# elmo1 Engulfment and Cell motility 1 (Ced-12 homolog, C. elegans) in Danio rerio

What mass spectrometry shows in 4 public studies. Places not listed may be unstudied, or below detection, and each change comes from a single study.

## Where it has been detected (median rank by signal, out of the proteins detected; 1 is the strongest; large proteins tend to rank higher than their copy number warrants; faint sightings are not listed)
- eye — #970 of 2700 (1 study)
- embryo — #1700 of 3800 (1 study)
- sperm — #3300 of 4700 (1 study)
- larval trunk — #4700 of 6800 (1 study)